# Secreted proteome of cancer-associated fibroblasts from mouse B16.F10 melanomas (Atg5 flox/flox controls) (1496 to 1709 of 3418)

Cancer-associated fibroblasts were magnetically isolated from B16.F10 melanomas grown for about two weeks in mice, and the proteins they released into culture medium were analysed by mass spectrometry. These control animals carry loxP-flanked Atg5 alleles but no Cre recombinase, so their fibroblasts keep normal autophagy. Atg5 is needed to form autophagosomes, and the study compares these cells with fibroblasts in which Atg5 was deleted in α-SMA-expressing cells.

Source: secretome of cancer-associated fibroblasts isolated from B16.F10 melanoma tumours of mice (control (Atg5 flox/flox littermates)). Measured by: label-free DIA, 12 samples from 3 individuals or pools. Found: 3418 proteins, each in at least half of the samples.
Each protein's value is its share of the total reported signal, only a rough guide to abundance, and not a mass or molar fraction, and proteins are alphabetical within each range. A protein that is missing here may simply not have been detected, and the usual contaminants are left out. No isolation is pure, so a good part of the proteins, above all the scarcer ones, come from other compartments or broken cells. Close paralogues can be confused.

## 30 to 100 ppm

| Symbol | Known location |
| --- | --- |
| Aak1 | cell membrane and membrane |
| Aarsd1 | cytoplasm |
| Abraxas2 | cytoplasm and nucleus |
| Actr1b | cytoplasm and cytoskeleton |
| Acyp1 |  |
| Adam17 | cell membrane and secreted |
| Adgrl2 | postsynaptic cell membrane |
| Ado |  |
| Adprh |  |
| Adprs | nucleus and cytoplasm |
| Ahcyl2/Ahcyl1 | cytoplasm and microsome |
| Aldh4a1 | mitochondrion |
| Ank2 | cytoplasm and cytoskeleton |
| Ankfy1 | cytoplasm and endosome membrane |
| Ap1s1 | Golgi and cytoplasmic vesicle membrane |
| Ap2a2 | cell membrane and membrane |
| Arf4/Arf5 | Golgi and membrane |
| Arfgap2 | cytoplasm and Golgi |
| Arhgef1 | cytoplasm and membrane |
| Arih1 | cytoplasm and nucleus |
| Armc8 | nucleus and cytoplasm |
| Arsg | lysosome |
| Asah2 | cell membrane and membrane raft |
| Asf1a | nucleus and chromosome |
| Aspscr1 | endomembrane system and endoplasmic reticulum |
| Atf6 | endoplasmic reticulum and Golgi |
| Atg7 | cytoplasm and preautophagosomal structure |
| Atp6v1f | cytoplasmic vesicle and secretory vesicle |
| Atxn2 | cytoplasm |
| Axl | cell membrane |
| Bax | mitochondrion and cytoplasm |
| Brk1 | cytoplasm and cytoskeleton |
| C1qtnf5 | secreted |
| Cad | cytoplasm and nucleus |
| Capns1 | cytoplasm and cell membrane |
| Ccdc22 | endosome and cytoplasm |
| Ccdc91 | membrane and Golgi |
| Cdk1 | nucleus and cytoplasm |
| Cdk4 | cytoplasm and nucleus |
| Cfdp1 | chromosome and centromere |
| Chst14 | Golgi |
| Cks1b |  |
| Commd10 | cytoplasm and nucleus |
| Commd9 | nucleus and cytoplasmic vesicle |
| Cpne1 | nucleus and cytoplasm |
| Ctbp1 | cytoplasm and nucleus |
| Ctnnb1 | cytoplasm and nucleus |
| Ctps1 | cytoplasm and cytosol |
| Cul5 | nucleus |
| Cutc | cytoplasm and nucleus |
| Cyrib | membrane and mitochondrion |
| Dbn1 | cytoplasm and cell projection |
| Dclk1 |  |
| Dctn4 | cytoplasm and cytoskeleton |
| Ddr2 | cell membrane |
| Ddx23 |  |
| Ddx46 | nucleus and cajal body |
| Decr1 | mitochondrion |
| Dlat | mitochondrion |
| Dnaaf10 | dynein axonemal particle |
| Dnajb9 | endoplasmic reticulum |
| Dnajc3 | endoplasmic reticulum |
| Drap1 | nucleus |
| Drg1 | nucleus and cytoplasm |
| Eef1e1 | cytoplasm and nucleus |
| Eif4a3 | nucleus and cytoplasm |
| Entpd6 | Golgi and secreted |
| Ephx1 | microsome membrane and endoplasmic reticulum |
| Eppk1/Plec | cytoplasm and cytoskeleton |
| Erc1 | cytoplasm and cytoskeleton |
| Exosc4 | cytoplasm and nucleus |
| FAM120A | cytoplasm and cell membrane |
| Fam136a |  |
| Fbxo7 | cytoplasm and nucleus |
| Fis1 | mitochondrion and peroxisome |
| Fuca2 | secreted |
| Fxr1 | cytoplasm and cytoplasmic ribonucleoprotein granule |
| Galk2 |  |
| Galns | lysosome |
| Galnt4 | Golgi |
| Gatd3 | mitochondrion |
| Gga1 | Golgi and endosome membrane |
| Gmppa | cytoplasm |
| Gnai3 | cytoplasm and cell membrane |
| H2ac21 | nucleus and chromosome |
| Hadh | mitochondrion and nucleus |
| Hibch | mitochondrion |
| Hnrnpul1 | nucleus |
| Hspa4l | cytoplasm and nucleus |
| Huwe1 | cytoplasm and nucleus |
| Iars2 | mitochondrion |
| Immt | mitochondrion |
| Itga5 | cell membrane and cell junction |
| Kcnab2 | cytoplasm and membrane |
| Lman2 | Golgi |
| Map1lc3b | cytoplasmic vesicle and autophagosome membrane |
| Map2k2 | cytoplasm and membrane |
| Map6 | cytoplasm and cytoskeleton |
| Mbp | myelin membrane and cytoplasm |
| Mcrip1 | nucleus and cytoplasm |
| Mettl1 | nucleus |
| Mlkl | cytoplasm and cell membrane |
| Mob4 | cytoplasm and perinuclear region |
| Mogs | endoplasmic reticulum |
| Mtrex | nucleus and nucleoplasm |
| Mvd | cytoplasm |
| Mycbp | cytoplasm and nucleus |
| Myo18a | Golgi and cytoplasm |
| Myo7a | cytoplasm and cell cortex |
| Nck1 | cytoplasm and endoplasmic reticulum |
| Necap1 | cytoplasmic vesicle and clathrin-coated vesicle membrane |
| Nek9 | cytoplasm and nucleus |
| Nop58 | nucleus and nucleolus |
| Nudt2 |  |
| Nudt3 | cytoplasm and nucleus |
| Numa1 | nucleus and nucleoplasm |
| Ogdh | mitochondrion and nucleus |
| Ogt | cytoplasm and nucleus |
| Oxsr1 | cytoplasm |
| Pabpn1 | cytoplasm and nucleus |
| Paip1 | cytoplasm |
| Pak2 | cytoplasm and nucleus |
| Pals2 | membrane |
| Pdxdc1 |  |
| Pgm3 |  |
| Pin4 | nucleus and nucleolus |
| Pitrm1 | mitochondrion |
| Pnkp | nucleus |
| Ppif | mitochondrion |
| Ppp2r2a |  |
| Ppp6c | mitochondrion and cytoplasm |
| Ppp6r3 | cytoplasm and nucleus |
| Prcp | lysosome |
| Prpf4 | nucleus |
| Psip1 | nucleus |
| Pter | cytoplasm and cytosol |
| Ptpn23 | nucleus and cytoplasm |
| Pvr |  |
| Pygb |  |
| Rab34 | cytoplasm and Golgi |
| Rad21 | nucleus and chromosome |
| Raver1 | nucleus and cytoplasm |
| Rbbp9 |  |
| Rbm8a | nucleus and cytoplasm |
| Rcn2 | endoplasmic reticulum |
| REFSEQ:XP_001252647 |  |
| Rpa2 | nucleus and pml body |
| Rpap3 |  |
| Rpe |  |
| Rpl22l1 |  |
| Rprd1b | nucleus |
| S100a10 |  |
| Sardh | mitochondrion |
| Sart3 | nucleus and nucleoplasm |
| Sbds | cytoplasm and nucleus |
| Scfd1 | cytoplasm and endoplasmic reticulum |
| Sec14l2 | cytoplasm and nucleus |
| Sema4c | postsynaptic density membrane and cytoplasmic vesicle |
| Sephs1 | cell membrane and nucleus |
| Sf3b6 | nucleus |
| Sgsh |  |
| Shisa5 | endoplasmic reticulum and nucleus |
| Shmt1 | cytoplasm |
| Sirt5 | mitochondrion and cytoplasm |
| Skic8 | nucleus and cytoplasm |
| Slc25a3 | mitochondrion |
| Slc7a1 | cell membrane |
| Smc2 | nucleus and cytoplasm |
| Snrpb2 | nucleus |
| Sntb1 | cell membrane and sarcolemma |
| Snw1 | nucleus |
| Snx27 | early endosome membrane and cytoplasm |
| Snx3 | early endosome and cytoplasmic vesicle |
| Snx9 | cytoplasmic vesicle membrane and cell membrane |
| Sod2 | mitochondrion |
| Spart | cytoplasm and midbody |
| Srp54 | nucleus and cytoplasm |
| Srpra | endoplasmic reticulum |
| Srsf5 | nucleus |
| Stub1 | cytoplasm and nucleus |
| Sumo2 | nucleus and pml body |
| Supt4h1a/Supt4h1b | nucleus |
| Syne2 | nucleus and sarcoplasmic reticulum membrane |
| Tcerg1 | nucleus |
| Thyn1 | nucleus |
| Timm13 | mitochondrion |
| Timm8b | mitochondrion |
| Tjp1 | cell membrane and cell junction |
| Tjp2 | cell junction and adherens junction |
| Tln2 | cytoplasm and cell junction |
| Tmem132a | Golgi and endoplasmic reticulum |
| Tomm70 | mitochondrion |
| Top2a | cytoplasm and nucleus |
| Tspan4 | membrane |
| Ttc1 |  |
| Uba5 | cytoplasm and nucleus |
| Ubap2l | nucleus and chromosome |
| Ube2h |  |
| Ubl5 | cytoplasm and nucleus |
| Ubxn1 | cytoplasm |
| Ufd1 | nucleus and cytoplasm |
| Usp15 | cytoplasm and nucleus |
| Usp39 | nucleus |
| Usp7 | nucleus and cytoplasm |
| Vapb | endoplasmic reticulum |
| Vps26b | cytoplasm and membrane |
| Vps37b | late endosome membrane |
| Vps45 | Golgi and endosome membrane |
| Vti1a | Golgi |
| Wbp11 | nucleus and cytoplasm |
| Wdr77 | nucleus and cytoplasm |
| Wdr82 | nucleus and chromosome |
| Wnk1 | cytoplasm and nucleus |
| Zranb2 | nucleus |